# UCHL3 ubiquitin carboxyl-terminal esterase L3 (ubiquitin thiolesterase), Equus caballus

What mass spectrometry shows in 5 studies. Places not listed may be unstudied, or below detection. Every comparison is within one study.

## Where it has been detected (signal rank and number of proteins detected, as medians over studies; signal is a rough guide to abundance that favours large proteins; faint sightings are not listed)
right ventricle  rank 520 of 4600 (1 study)
left ventricle  rank 490 of 3600 (2 studies, 480 to 510)
left atrium  rank 470 of 3100 (3 studies, 420 to 600)
right atrium  rank 540 of 3900 (2 studies, 450 to 640)
myofibroblasts  rank 790 of 3200 (1 study)
endometrium  rank 1400 of 2000 (1 study)